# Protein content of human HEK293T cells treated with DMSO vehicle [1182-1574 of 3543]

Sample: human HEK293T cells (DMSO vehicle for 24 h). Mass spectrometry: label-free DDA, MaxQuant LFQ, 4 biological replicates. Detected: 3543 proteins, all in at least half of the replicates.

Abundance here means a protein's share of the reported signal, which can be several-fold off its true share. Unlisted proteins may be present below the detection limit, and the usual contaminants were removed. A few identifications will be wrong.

| Gene | Accession | Description | Amount (ppm) |
| --- | --- | --- | --- |
| SPART | Q8N0X7 | Spartin | 95 |
| SLC25A6 | P12236 | ADP/ATP translocase 3 | 95 |
| AP2M1 | Q96CW1 | AP-2 complex subunit mu | 95 |
| ACSL3 | O95573 | Fatty acid CoA ligase Acsl3 | 95 |
| RBM17 | Q96I25 | Splicing factor 45 | 95 |
| DNAJC2 | Q99543 | DnaJ homolog subfamily C member 2 | 94 |
| MPI | P34949 | Mannose-6-phosphate isomerase | 94 |
| ATP1B3 | P54709 | Sodium/potassium-transporting ATPase subunit beta-3 | 94 |
| VPS29 | Q9UBQ0 | Vacuolar protein sorting-associated protein 29 | 94 |
| PBK | Q96KB5 | Lymphokine-activated killer T-cell-originated protein kinase | 94 |
| ELAC2 | Q9BQ52 | Zinc phosphodiesterase ELAC protein 2 | 94 |
| CORO1B | Q9BR76 | Coronin-1B | 94 |
| NCAPH | Q15003 | Condensin complex subunit 2 | 94 |
| COPZ1 | P61923 | Coatomer subunit zeta-1 | 94 |
| MAPK1 | P28482 | Mitogen-activated protein kinase 1 | 93 |
| RBM26 | Q5T8P6 | RNA-binding protein 26 | 93 |
| SNCA | P37840 | Alpha-synuclein | 93 |
| PFDN1 | O60925 | Prefoldin subunit 1 | 93 |
| RNF40 | O75150 | E3 ubiquitin-protein ligase BRE1B | 93 |
| S100A11 | P31949 | Protein S100-A11 | 93 |
| RRP1 | P56182 | Ribosomal RNA processing protein 1 homolog A | 92 |
| CKMT1A | P12532 | Creatine kinase U-type, mitochondrial | 91 |
| MID1 | O15344 | E3 ubiquitin-protein ligase Midline-1 | 91 |
| ILKAP | Q9H0C8 | Integrin-linked kinase-associated serine/threonine phosphatase 2C | 91 |
| SOAT1 | P35610 | Sterol O-acyltransferase 1 | 91 |
| TK1 | P04183 | Thymidine kinase, cytosolic | 91 |
| DPP3 | Q9NY33 | Dipeptidyl peptidase 3 | 91 |
| CYB5R3 | P00387 | NADH-cytochrome b5 reductase 3 | 91 |
| NPM3 | O75607 | Nucleoplasmin-3 | 90 |
| PRPF4 | O43172 | U4/U6 small nuclear ribonucleoprotein Prp4 | 90 |
| ZNRD2 | O60232 | Protein ZNRD2 | 90 |
| TXNRD1 | Q16881 | Thioredoxin reductase 1, cytoplasmic | 90 |
| HSPA14 | Q0VDF9 | Heat shock 70 kDa protein 14 | 90 |
| DDX20 | Q9UHI6 | Probable ATP-dependent RNA helicase DDX20 | 90 |
| TJP1 | Q07157 | Tight junction protein 1 | 90 |
| PGLS | O95336 | 6-phosphogluconolactonase | 90 |
| TTLL12 | Q14166 | Tubulin--tyrosine ligase-like protein 12 | 90 |
| PRPSAP2 | O60256 | Phosphoribosyl pyrophosphate synthase-associated protein 2 | 90 |
| POLDIP3 | Q9BY77 | Polymerase delta-interacting protein 3 | 89 |
| TBL3 | Q12788 | Transducin beta-like protein 3 | 89 |
| DDX50 | Q9BQ39 | ATP-dependent RNA helicase DDX50 | 89 |
| TMX1 | Q9H3N1 | Thioredoxin-related transmembrane protein 1 | 89 |
| HSDL2 | Q6YN16 | Hydroxysteroid dehydrogenase-like protein 2 | 88 |
| NAT10 | Q9H0A0 | RNA cytidine acetyltransferase | 88 |
| AP3B1 | O00203 | AP-3 complex subunit beta-1 | 88 |
| GRWD1 | Q9BQ67 | Glutamate-rich WD repeat-containing protein 1 | 88 |
| YTHDF3 | Q7Z739 | YTH domain-containing family protein 3 | 88 |
| AKR7A2 | O43488 | Aflatoxin B1 aldehyde reductase member 2 | 88 |
| CNBP | P62633 | CCHC-type zinc finger nucleic acid binding protein | 88 |
| IDH3B | O43837 | Isocitrate dehydrogenase [NAD] subunit beta, mitochondrial | 88 |
| RO60 | P10155 | RNA-binding protein RO60 | 88 |
| CEP55 | Q53EZ4 | Centrosomal protein of 55 kDa | 88 |
| BCCIP | Q9P287 | BRCA2 and CDKN1A-interacting protein | 87 |
| PDE12 | Q6L8Q7 | 2',5'-phosphodiesterase 12 | 87 |
| UHRF1 | Q96T88 | E3 ubiquitin-protein ligase UHRF1 | 87 |
| GSTM2 | P28161 | Glutathione S-transferase Mu 2 | 87 |
| GRHPR | Q9UBQ7 | Glyoxylate reductase/hydroxypyruvate reductase | 87 |
| PAF1 | Q8N7H5 | RNA polymerase II-associated factor 1 homolog | 87 |
| GTF2F2 | P13984 | General transcription factor IIF subunit 2 | 87 |
| SH3BGRL3 | Q9H299 | SH3 domain-binding glutamic acid-rich-like protein 3 | 87 |
| PMPCB | O75439 | Mitochondrial-processing peptidase subunit beta | 87 |
| DDX39A | O00148 | ATP-dependent RNA helicase DDX39A | 87 |
| HP1BP3 | Q5SSJ5 | Heterochromatin protein 1-binding protein 3 | 87 |
| TRIR | Q9BQ61 | Telomerase RNA component interacting RNase | 87 |
| UQCRH | P07919 | Cytochrome b-c1 complex subunit 6, mitochondrial | 86 |
| TMEM263 | Q8WUH6 | Transmembrane protein 263 | 86 |
| TRIM25 | Q14258 | E3 ubiquitin/ISG15 ligase TRIM25 | 86 |
| PPME1 | Q9Y570 | Protein phosphatase methylesterase 1 | 86 |
| NTPCR | Q9BSD7 | Cancer-related nucleoside-triphosphatase | 86 |
| UFD1 | Q92890 | Ubiquitin recognition factor in ER-associated degradation protein 1 | 86 |
| EPS15L1 | Q9UBC2 | Epidermal growth factor receptor substrate 15-like 1 | 86 |
| SEC23A | Q15436 | Protein transport protein Sec23A | 85 |
| EXOSC6 | Q5RKV6 | Exosome complex component MTR3 | 85 |
| COPS2 | P61201 | COP9 signalosome complex subunit 2 | 85 |
| NCOA5 | Q9HCD5 | Nuclear receptor coactivator 5 | 85 |
| RAD50 | Q92878 | DNA repair protein RAD50 | 85 |
| BCAS2 | O75934 | Pre-mRNA-splicing factor SPF27 | 85 |
| RPN2 | P04844 | Dolichyl-diphosphooligosaccharide--protein glycosyltransferase subunit 2 | 85 |
| GLA | P06280 | Alpha-galactosidase A | 85 |
| CAT | P04040 | Catalase | 85 |
| RNPS1 | Q15287 | RNA-binding protein with serine-rich domain 1 | 84 |
| AKAP12 | Q02952 | A-kinase anchor protein 12 | 84 |
| AKR1A1 | P14550 | Aldo-keto reductase family 1 member A1 | 84 |
| PYGB | P11216 | Glycogen phosphorylase, brain form | 84 |
| CBR3 | O75828 | Carbonyl reductase [NADPH] 3 | 84 |
| ARF4 | P18085 | ADP-ribosylation factor 4 | 84 |
| FKBP10 | Q96AY3 | Peptidyl-prolyl cis-trans isomerase FKBP10 | 84 |
| RBM15 | Q96T37 | RNA-binding protein 15 | 84 |
| IGF2BP2 | Q9Y6M1 | Insulin-like growth factor 2 mRNA-binding protein 2 | 84 |
| PTPN11 | Q06124 | Tyrosine-protein phosphatase non-receptor type 11 | 84 |
| TIMM8A | O60220 | Mitochondrial import inner membrane translocase subunit Tim8 A | 84 |
| OSBP | P22059 | Oxysterol-binding protein 1 | 83 |
| FKBP5 | Q13451 | Peptidyl-prolyl cis-trans isomerase FKBP5 | 83 |
| ABHD10 | Q9NUJ1 | Palmitoyl-protein thioesterase ABHD10, mitochondrial | 83 |
| CWF19L1 | Q69YN2 | CWF19-like protein 1 | 83 |
| CRKL | P46109 | Crk-like protein | 83 |
| SKIC3 | Q6PGP7 | Superkiller complex protein 3 | 83 |
| MAD2L1 | Q13257 | Mitotic spindle assembly checkpoint protein MAD2A | 83 |
| RRM1 | P23921 | Ribonucleoside-diphosphate reductase large subunit | 83 |
| AP1B1 | Q10567 | AP-1 complex subunit beta-1 | 82 |
| LARP4 | Q71RC2 | La-related protein 4 | 82 |
| IPO4 | Q8TEX9 | Importin-4 | 82 |
| LRPAP1 | P30533 | Alpha-2-macroglobulin receptor-associated protein | 82 |
| ACAA2 | P42765 | 3-ketoacyl-CoA thiolase, mitochondrial | 82 |
| SMARCA4 | P51532 | SWI/SNF-related matrix-associated actin-dependent regulator of chromatin subfamily A member 4 | 82 |
| OGT | O15294 | UDP-N-acetylglucosamine--peptide N-acetylglucosaminyltransferase 110 kDa subunit | 82 |
| COPS5 | Q92905 | COP9 signalosome complex subunit 5 | 82 |
| RFC4 | P35249 | Replication factor C subunit 4 | 82 |
| PPIL1 | Q9Y3C6 | Peptidyl-prolyl cis-trans isomerase-like 1 | 82 |
| GBF1 | Q92538 | Golgi-specific brefeldin A-resistance guanine nucleotide exchange factor 1 | 82 |
| ZNF207 | O43670 | BUB3-interacting and GLEBS motif-containing protein ZNF207 | 82 |
| WDHD1 | O75717 | WD repeat and HMG-box DNA-binding protein 1 | 82 |
| TXLNG | Q9NUQ3 | Gamma-taxilin | 82 |
| MTHFD2 | P13995 | Bifunctional methylenetetrahydrofolate dehydrogenase/cyclohydrolase, mitochondrial | 81 |
| UGP2 | Q16851 | UTP--glucose-1-phosphate uridylyltransferase | 81 |
| TIAL1 | Q01085 | Nucleolysin TIAR | 81 |
| TMOD3 | Q9NYL9 | Tropomodulin-3 | 81 |
| SUPT6H | Q7KZ85 | Transcription elongation factor SPT6 | 81 |
| DYNLRB1/DYNLRB2 | Q9NP97 | Dynein light chain roadblock-type 1 | 80 |
| ANLN | Q9NQW6 | Anillin | 80 |
| SNX12 | Q9UMY4 | Sorting nexin-12 | 80 |
| HMGN3 | Q15651 | High mobility group nucleosome-binding domain-containing protein 3 | 80 |
| HDDC2 | Q7Z4H3 | 5'-deoxynucleotidase HDDC2 | 80 |
| UBE2V1 | Q13404 | Ubiquitin-conjugating enzyme E2 variant 1 | 80 |
| POLR2A | P24928 | DNA-directed RNA polymerase II subunit RPB1 | 80 |
| THOP1 | P52888 | Thimet oligopeptidase | 80 |
| CPNE1 | Q99829 | Copine-1 | 80 |
| TOMM20 | Q15388 | Mitochondrial import receptor subunit TOM20 homolog | 80 |
| SNAP23 | O00161 | Synaptosomal-associated protein 23 | 80 |
| ABHD14B | Q96IU4 | Putative protein-lysine deacylase ABHD14B | 80 |
| TSR1 | Q2NL82 | Pre-rRNA-processing protein TSR1 homolog | 80 |
| FAF2 | Q96CS3 | FAS-associated factor 2 | 80 |
| UQCRQ | O14949 | Cytochrome b-c1 complex subunit 8 | 80 |
| RIF1 | Q5UIP0 | Telomere-associated protein RIF1 | 80 |
| ARL3 | P36405 | ADP-ribosylation factor-like protein 3 | 79 |
| AK4 | P27144 | Adenylate kinase 4, mitochondrial | 79 |
| ARPC1A | Q92747 | Actin-related protein 2/3 complex subunit 1A | 79 |
| BRIX1 | Q8TDN6 | Ribosome biogenesis protein BRX1 homolog | 79 |
| LACTB2 | Q53H82 | Endoribonuclease LACTB2 | 79 |
| CGGBP1 | Q9UFW8 | CGG triplet repeat-binding protein 1 | 79 |
| NPLOC4 | Q8TAT6 | Nuclear protein localization protein 4 homolog | 79 |
| PMPCA | Q10713 | Mitochondrial-processing peptidase subunit alpha | 79 |
| PPP4R2 | Q9NY27 | Serine/threonine-protein phosphatase 4 regulatory subunit 2 | 79 |
| POR | P16435 | NADPH--cytochrome P450 reductase | 79 |
| SORD | Q00796 | Sorbitol dehydrogenase | 79 |
| UPF3B | Q9BZI7 | Regulator of nonsense transcripts 3B | 79 |
| LASP1 | Q14847 | LIM and SH3 domain protein 1 | 79 |
| VAMP3 | Q15836 | Vesicle-associated membrane protein 3 | 79 |
| KIFC1 | Q9BW19 | Kinesin-like protein KIFC1 | 78 |
| CSNK2A2 | P19784 | Casein kinase II subunit alpha' | 78 |
| FXR1 | P51114 | RNA-binding protein FXR1 | 78 |
| TRAFD1 | O14545 | TRAF-type zinc finger domain-containing protein 1 | 78 |
| STRBP | Q96SI9 | Spermatid perinuclear RNA-binding protein | 78 |
| TJP2 | Q9UDY2 | Tight junction protein 2 | 78 |
| CUL3 | Q13618 | Cullin-3 | 78 |
| PPP1CA | P62136 | Serine/threonine-protein phosphatase PP1-alpha catalytic subunit | 78 |
| ZC3H14 | Q6PJT7 | Zinc finger CCCH domain-containing protein 14 | 78 |
| CHAF1B | Q13112 | Chromatin assembly factor 1 subunit B | 78 |
| BTF3L4 | Q96K17 | Transcription factor BTF3 homolog 4 | 77 |
| GMPPA | Q96IJ6 | Mannose-1-phosphate guanylyltransferase regulatory subunit alpha | 77 |
| PDXK | O00764 | Pyridoxal kinase | 77 |
| CARS1 | P49589 | Cysteine--tRNA ligase, cytoplasmic | 77 |
| SRPK1 | Q96SB4 | SRSF protein kinase 1 | 77 |
| MESD | Q14696 | LRP chaperone MESD | 77 |
| TWF2 | Q6IBS0 | Twinfilin-2 | 77 |
| SLC25A11 | Q02978 | Mitochondrial 2-oxoglutarate/malate carrier protein | 77 |
| PDS5A | Q29RF7 | Sister chromatid cohesion protein PDS5 homolog A | 77 |
| CDC73 | Q6P1J9 | Parafibromin | 77 |
| AHCYL1 | O43865 | S-adenosylhomocysteine hydrolase-like protein 1 | 77 |
| RBM12 | Q9NTZ6 | RNA-binding protein 12 | 77 |
| NDUFA4 | O00483 | Cytochrome c oxidase subunit NDUFA4 | 76 |
| ANKRD17 | O75179 | Ankyrin repeat domain-containing protein 17 | 76 |
| KIFBP | Q96EK5 | KIF-binding protein | 76 |
| PSMD9 | O00233 | 26S proteasome non-ATPase regulatory subunit 9 | 76 |
| THOC3 | Q96J01 | THO complex subunit 3 | 76 |
| PKN2 | Q16513 | Serine/threonine-protein kinase N2 | 76 |
| CHERP | Q8IWX8 | Calcium homeostasis endoplasmic reticulum protein | 76 |
| GTPBP4 | Q9BZE4 | GTP-binding protein 4 | 76 |
| GMPR2 | Q9P2T1 | GMP reductase 2 | 75 |
| CAST | P20810 | Calpastatin | 75 |
| VPS26A | O75436 | Vacuolar protein sorting-associated protein 26A | 75 |
| UBA3 | Q8TBC4 | NEDD8-activating enzyme E1 catalytic subunit | 75 |
| FLYWCH2 | Q96CP2 | FLYWCH family member 2 | 75 |
| EIF2B2 | P49770 | Translation initiation factor eIF2B subunit beta | 75 |
| HDAC2 | Q92769 | Histone deacetylase 2 | 75 |
| NNT | Q13423 | NAD(P) transhydrogenase, mitochondrial | 75 |
| SPCS2 | Q15005 | Signal peptidase complex subunit 2 | 75 |
| MTA1 | Q13330 | Metastasis-associated protein MTA1 | 75 |
| GAPVD1 | Q14C86 | GTPase-activating protein and VPS9 domain-containing protein 1 | 75 |
| RRP15 | Q9Y3B9 | RRP15-like protein | 75 |
| CDKN2A | P42771 | Cyclin-dependent kinase inhibitor 2A | 75 |
| BMS1 | Q14692 | Ribosome biogenesis protein BMS1 homolog | 74 |
| GNB2 | P62879 | Guanine nucleotide-binding protein G(I)/G(S)/G(T) subunit beta-2 | 74 |
| NUP155 | O75694 | Nuclear pore complex protein Nup155 | 74 |
| RAB8A | P61006 | Ras-related protein Rab-8A | 74 |
| NUP210 | Q8TEM1 | Nuclear pore membrane glycoprotein 210 | 74 |
| CISD1 | Q9NZ45 | CDGSH iron-sulfur domain-containing protein 1 | 74 |
| UAP1 | Q16222 | UDP-N-acetylhexosamine pyrophosphorylase | 74 |
| ATXN2 | Q99700 | Ataxin-2 | 73 |
| TPD52 | P55327 | Tumor protein D52 | 73 |
| NDRG1 | Q92597 | Protein NDRG1 | 73 |
| NDUFS2 | O75306 | NADH dehydrogenase [ubiquinone] iron-sulfur protein 2, mitochondrial | 73 |
| CLNS1A | P54105 | Methylosome subunit pICln | 73 |
| NCAPD2 | Q15021 | Condensin complex subunit 1 | 73 |
| LYAR | Q9NX58 | Cell growth-regulating nucleolar protein | 73 |
| GIPC1 | O14908 | PDZ domain-containing protein GIPC1 | 73 |
| DIABLO | Q9NR28 | Diablo IAP-binding mitochondrial protein | 73 |
| DCPS | Q96C86 | m7GpppX diphosphatase | 73 |
| PRKACA | P17612 | cAMP-dependent protein kinase catalytic subunit alpha | 73 |
| EXOSC8 | Q96B26 | Exosome complex component RRP43 | 72 |
| GPS1 | Q13098 | COP9 signalosome complex subunit 1 | 72 |
| P3H1 | Q32P28 | Prolyl 3-hydroxylase 1 | 72 |
| ACBD3 | Q9H3P7 | Golgi resident protein GCP60 | 72 |
| TXNDC12 | O95881 | Thioredoxin domain-containing protein 12 | 72 |
| PGRMC2 | O15173 | Membrane-associated progesterone receptor component 2 | 72 |
| ARFGAP1 | Q8N6T3 | ADP-ribosylation factor GTPase-activating protein 1 | 72 |
| RAB1B | Q9H0U4 | Ras-related protein Rab-1B | 72 |
| ZC3H4 | Q9UPT8 | Zinc finger CCCH domain-containing protein 4 | 72 |
| NDUFB10 | O96000 | NADH dehydrogenase [ubiquinone] 1 beta subcomplex subunit 10 | 72 |
| SMARCE1 | Q969G3 | SWI/SNF-related matrix-associated actin-dependent regulator of chromatin subfamily E member 1 | 72 |
| POLA1 | P09884 | DNA polymerase alpha catalytic subunit | 72 |
| SCAF4 | O95104 | SR-related and CTD-associated factor 4 | 71 |
| CLUH | O75153 | Clustered mitochondria protein homolog | 71 |
| CAMK2D | Q13557 | Calcium/calmodulin-dependent protein kinase type II subunit delta | 71 |
| USP15 | Q9Y4E8 | Ubiquitin carboxyl-terminal hydrolase 15 | 71 |
| PPP1CB | P62140 | Serine/threonine-protein phosphatase PP1-beta catalytic subunit | 71 |
| WDR36 | Q8NI36 | WD repeat-containing protein 36 | 71 |
| CD99 | P14209 | CD99 antigen | 71 |
| LSM3 | P62310 | U6 snRNA-associated Sm-like protein LSm3 | 71 |
| OXSR1 | O95747 | Serine/threonine-protein kinase OSR1 | 71 |
| USP9X | Q93008 | Ubiquitin carboxyl-terminal hydrolase 9X | 71 |
| IRF2BP2 | Q7Z5L9 | Interferon regulatory factor 2-binding protein 2 | 71 |
| CCDC12 | Q8WUD4 | Coiled-coil domain-containing protein 12 | 71 |
| KIF2C | Q99661 | Kinesin-like protein KIF2C | 70 |
| PPP3CA | Q08209 | Protein phosphatase 3 catalytic subunit alpha | 70 |
| GPATCH4 | Q5T3I0 | G patch domain-containing protein 4 | 70 |
| KRI1 | Q8N9T8 | Protein KRI1 homolog | 70 |
| DDX18 | Q9NVP1 | ATP-dependent RNA helicase DDX18 | 70 |
| COPS6 | Q7L5N1 | COP9 signalosome complex subunit 6 | 70 |
| NUP50 | Q9UKX7 | Nuclear pore complex protein Nup50 | 70 |
| EIF1AD | Q8N9N8 | Probable RNA-binding protein EIF1AD | 70 |
| COX6C | P09669 | Cytochrome c oxidase subunit 6C | 70 |
| PHPT1 | Q9NRX4 | 14 kDa phosphohistidine phosphatase | 70 |
| TIMM50 | Q3ZCQ8 | Mitochondrial import inner membrane translocase subunit TIM50 | 69 |
| AGK | Q53H12 | Acylglycerol kinase, mitochondrial | 69 |
| WDR44 | Q5JSH3 | WD repeat-containing protein 44 | 69 |
| RPRD1A | Q96P16 | Regulation of nuclear pre-mRNA domain-containing protein 1A | 69 |
| SNRPG/SNRPGP15 | P62308 | Small nuclear ribonucleoprotein G | 69 |
| TUBG1/TUBG2 | P23258 | Tubulin gamma-1 chain | 69 |
| DARS2 | Q6PI48 | Aspartate--tRNA ligase, mitochondrial | 69 |
| GOLGA2 | Q08379 | Golgin subfamily A member 2 | 69 |
| MRRF | Q96E11 | Ribosome-recycling factor, mitochondrial | 69 |
| RAB6A | P20340 | Ras-related protein Rab-6A | 69 |
| NAE1 | Q13564 | NEDD8-activating enzyme E1 regulatory subunit | 69 |
| PSPH | P78330 | Phosphoserine phosphatase | 69 |
| FAM98A | Q8NCA5 | Protein FAM98A | 68 |
| WDR43 | Q15061 | WD repeat-containing protein 43 | 68 |
| NOP10 | Q9NPE3 | H/ACA ribonucleoprotein complex subunit 3 | 68 |
| GMFB | P60983 | Glia maturation factor beta | 68 |
| LTV1 | Q96GA3 | Protein LTV1 homolog | 68 |
| PGM2 | Q96G03 | Phosphopentomutase | 68 |
| RPF2 | Q9H7B2 | Ribosome production factor 2 homolog | 68 |
| ZNF638 | Q14966 | Zinc finger protein 638 | 68 |
| LYPLA2 | O95372 | Acyl-protein thioesterase 2 | 67 |
| DUSP3 | P51452 | Dual specificity protein phosphatase 3 | 67 |
| RGS10 | O43665 | Regulator of G-protein signaling 10 | 67 |
| TP53BP1 | Q12888 | TP53-binding protein 1 | 67 |
| ACP1 | P24666 | Low molecular weight phosphotyrosine protein phosphatase | 67 |
| IK | Q13123 | Protein Red | 67 |
| MRPL11 | Q9Y3B7 | Large ribosomal subunit protein uL11m | 67 |
| NOB1 | Q9ULX3 | RNA-binding protein NOB1 | 67 |
| NUCB2 | P80303 | Nucleobindin-2 | 67 |
| RAB21 | Q9UL25 | Ras-related protein Rab-21 | 66 |
| LUC7L | Q9NQ29 | Putative RNA-binding protein Luc7-like 1 | 66 |
| CAPZA2 | P47755 | F-actin-capping protein subunit alpha-2 | 66 |
| DOCK7 | Q96N67 | Dedicator of cytokinesis protein 7 | 66 |
| XPO5 | Q9HAV4 | Exportin-5 | 66 |
| QDPR | P09417 | Dihydropteridine reductase | 66 |
| PRPS2 | P11908 | Ribose-phosphate pyrophosphokinase 2 | 66 |
| WDR5 | P61964 | WD repeat-containing protein 5 | 66 |
| RAB2A | P61019 | Ras-related protein Rab-2A | 66 |
| TRIP12 | Q14669 | E3 ubiquitin-protein ligase TRIP12 | 66 |
| TRMT6 | Q9UJA5 | tRNA (adenine(58)-N(1))-methyltransferase non-catalytic subunit TRM6 | 66 |
| XRCC1 | P18887 | DNA repair protein XRCC1 | 66 |
| SEC24C | P53992 | Protein transport protein Sec24C | 66 |
| EXOSC4 | Q9NPD3 | Exosome complex component RRP41 | 66 |
| FLII | Q13045 | Protein flightless-1 homolog | 66 |
| CLPP | Q16740 | ATP-dependent Clp protease proteolytic subunit, mitochondrial | 66 |
| SF3B4 | Q15427 | Splicing factor 3B subunit 4 | 65 |
| RPAP3 | Q9H6T3 | RNA polymerase II-associated protein 3 | 65 |
| HIBADH | P31937 | 3-hydroxyisobutyrate dehydrogenase, mitochondrial | 65 |
| MTREX | P42285 | Exosome RNA helicase MTR4 | 65 |
| CKS2 | P33552 | Cyclin-dependent kinases regulatory subunit 2 | 65 |
| PMM2 | O15305 | Phosphomannomutase 2 | 65 |
| PFKL | P17858 | ATP-dependent 6-phosphofructokinase, liver type | 65 |
| ADISSP | Q9GZN8 | Adipose-secreted signaling protein | 65 |
| PYCR1 | P32322 | Pyrroline-5-carboxylate reductase 1, mitochondrial | 65 |
| ARPC1B | O15143 | Actin-related protein 2/3 complex subunit 1B | 65 |
| LIMA1 | Q9UHB6 | LIM domain and actin-binding protein 1 | 65 |
| RPL37 | P61927 | Large ribosomal subunit protein eL37 | 64 |
| PUS7 | Q96PZ0 | Pseudouridylate synthase 7 homolog | 64 |
| WBP11 | Q9Y2W2 | WW domain-binding protein 11 | 64 |
| ESYT1 | Q9BSJ8 | Extended synaptotagmin-1 | 64 |
| MYH14 | Q7Z406 | Myosin-14 | 64 |
| SAMHD1 | Q9Y3Z3 | Deoxynucleoside triphosphate triphosphohydrolase SAMHD1 | 64 |
| RPRD1B | Q9NQG5 | Regulation of nuclear pre-mRNA domain-containing protein 1B | 64 |
| FKBP8 | Q14318 | Peptidyl-prolyl cis-trans isomerase FKBP8 | 64 |
| ARPC5 | O15511 | Actin-related protein 2/3 complex subunit 5 | 64 |
| KPNA3 | O00505 | Importin subunit alpha-4 | 64 |
| RBX1 | P62877 | E3 ubiquitin-protein ligase RBX1 | 64 |
| MRTO4 | Q9UKD2 | mRNA turnover protein 4 homolog | 64 |
| UBQLN1 | Q9UMX0 | Ubiquilin-1 | 64 |
| MIA3 | Q5JRA6 | Transport and Golgi organization protein 1 homolog | 64 |
| ARFIP1 | P53367 | Arfaptin-1 | 64 |
| CMPK1 | P30085 | UMP-CMP kinase | 63 |
| MCCC2 | Q9HCC0 | Methylcrotonoyl-CoA carboxylase beta chain, mitochondrial | 63 |
| UCK2 | Q9BZX2 | Uridine-cytidine kinase 2 | 63 |
| OCIAD1 | Q9NX40 | OCIA domain-containing protein 1 | 63 |
| FAM3C | Q92520 | Protein FAM3C | 63 |
| VTA1 | Q9NP79 | Vacuolar protein sorting-associated protein VTA1 homolog | 63 |
| SUMO3 | P55854 | Small ubiquitin-related modifier 3 | 63 |
| TUBB4A | P04350 | Tubulin beta-4A chain | 63 |
| DPY30 | Q9C005 | Protein dpy-30 homolog | 63 |
| CLASP1 | Q7Z460 | CLIP-associating protein 1 | 63 |
| TMED9 | Q9BVK6 | Transmembrane emp24 domain-containing protein 9 | 63 |
| ALKBH5 | Q6P6C2 | RNA demethylase ALKBH5 | 63 |
| CYRIB | Q9NUQ9 | CYFIP-related Rac1 interactor B | 63 |
| LSM4 | Q9Y4Z0 | U6 snRNA-associated Sm-like protein LSm4 | 63 |
| HIBCH | Q6NVY1 | 3-hydroxyisobutyryl-CoA hydrolase, mitochondrial | 63 |
| PGAM5 | Q96HS1 | Serine/threonine-protein phosphatase PGAM5, mitochondrial | 63 |
| ABRAXAS2 | Q15018 | BRISC complex subunit Abraxas 2 | 62 |
| GOLGB1 | Q14789 | Golgin subfamily B member 1 | 62 |
| CHMP1A | Q9HD42 | Charged multivesicular body protein 1a | 62 |
| FSCN1 | Q16658 | Fascin | 62 |
| STRN4 | Q9NRL3 | Striatin-4 | 62 |
| PMVK | Q15126 | Phosphomevalonate kinase | 62 |
| IST1 | P53990 | IST1 homolog | 62 |
| MYO6 | Q9UM54 | Unconventional myosin-VI | 62 |
| CHCHD2/CHCHD2P9 | Q9Y6H1 | Coiled-coil-helix-coiled-coil-helix domain-containing protein 2 | 62 |
| IMPA1 | P29218 | Inositol monophosphatase 1 | 62 |
| SNX27 | Q96L92 | Sorting nexin-27 | 62 |
| NRDC | O43847 | Nardilysin | 62 |
| LAMTOR5 | O43504 | Ragulator complex protein LAMTOR5 | 62 |
| NIFK | Q9BYG3 | MKI67 FHA domain-interacting nucleolar phosphoprotein | 61 |
| CTBP1 | Q13363 | C-terminal-binding protein 1 | 61 |
| HMGA1 | P17096 | High mobility group protein HMG-I/HMG-Y | 61 |
| GNG5 | P63218 | Guanine nucleotide-binding protein G(I)/G(S)/G(O) subunit gamma-5 | 61 |
| MAT2B | Q9NZL9 | Methionine adenosyltransferase 2 subunit beta | 61 |
| EHD1 | Q9H4M9 | EH domain-containing protein 1 | 61 |
| UFC1 | Q9Y3C8 | Ubiquitin-fold modifier-conjugating enzyme 1 | 61 |
| GUK1 | Q16774 | Guanylate kinase | 61 |
| DDI2 | Q5TDH0 | Protein DDI1 homolog 2 | 61 |
| CWC15 | Q9P013 | Spliceosome-associated protein CWC15 homolog | 61 |
| CBX1 | P83916 | Chromobox protein homolog 1 | 61 |
| EML4 | Q9HC35 | Echinoderm microtubule-associated protein-like 4 | 61 |
| COLGALT1 | Q8NBJ5 | Procollagen galactosyltransferase 1 | 61 |
| PPP6R3 | Q5H9R7 | Serine/threonine-protein phosphatase 6 regulatory subunit 3 | 60 |
| STAT1 | P42224 | Signal transducer and activator of transcription 1-alpha/beta | 60 |
| MAP7D1 | Q3KQU3 | MAP7 domain-containing protein 1 | 60 |
| RAVER1 | Q8IY67 | Ribonucleoprotein PTB-binding 1 | 60 |
| SSR4 | P51571 | Translocon-associated protein subunit delta | 60 |
| ENY2 | Q9NPA8 | Transcription and mRNA export factor ENY2 | 60 |
| CCDC25 | Q86WR0 | Coiled-coil domain-containing protein 25 | 60 |
| TOMM6 | Q96B49 | Mitochondrial import receptor subunit TOM6 homolog | 60 |
| PPAN | Q9NQ55 | Suppressor of SWI4 1 homolog | 60 |
| HBS1L | Q9Y450 | HBS1-like protein | 60 |
| TUBB6 | Q9BUF5 | Tubulin beta-6 chain | 60 |
| LRRC40 | Q9H9A6 | Leucine-rich repeat-containing protein 40 | 60 |
| NDUFA8 | P51970 | NADH dehydrogenase [ubiquinone] 1 alpha subcomplex subunit 8 | 59 |
| RRP9 | O43818 | U3 small nucleolar RNA-interacting protein 2 | 59 |
| PELO | Q9BRX2 | Protein pelota homolog | 59 |
| SPEN | Q96T58 | Msx2-interacting protein | 59 |
| RAB3GAP1 | Q15042 | Rab3 GTPase-activating protein catalytic subunit | 59 |
| DIAPH1 | O60610 | Protein diaphanous homolog 1 | 59 |
| DNTTIP2 | Q5QJE6 | Deoxynucleotidyltransferase terminal-interacting protein 2 | 59 |
| NDUFS6 | O75380 | NADH dehydrogenase [ubiquinone] iron-sulfur protein 6, mitochondrial | 59 |
| UBXN7 | O94888 | UBX domain-containing protein 7 | 59 |
| PDHX | O00330 | Pyruvate dehydrogenase protein X component, mitochondrial | 59 |
| ELP1 | O95163 | Elongator complex protein 1 | 59 |
| PDXDC1 | Q6P996 | Pyridoxal-dependent decarboxylase domain-containing protein 1 | 59 |
| CORO7 | P57737 | Coronin-7 | 59 |
| CLASP2 | O75122 | CLIP-associating protein 2 | 59 |
| PTPA | Q15257 | Serine/threonine-protein phosphatase 2A activator | 59 |
| CSRP2 | Q16527 | Cysteine and glycine-rich protein 2 | 59 |
| ACAA1 | P09110 | 3-ketoacyl-CoA thiolase, peroxisomal | 59 |
| NDUFA6 | P56556 | NADH dehydrogenase [ubiquinone] 1 alpha subcomplex subunit 6 | 58 |
| UBE2K | P61086 | Ubiquitin-conjugating enzyme E2 K | 58 |
| SDE2 | Q6IQ49 | Splicing regulator SDE2 | 58 |
| RTN4 | Q9NQC3 | Reticulon-4 | 58 |
| TSN | Q15631 | Translin | 58 |
| CASP7 | P55210 | Caspase-7 | 58 |
| EXOC8 | Q8IYI6 | Exocyst complex component 8 | 58 |
| PDCD10 | Q9BUL8 | Programmed cell death protein 10 | 58 |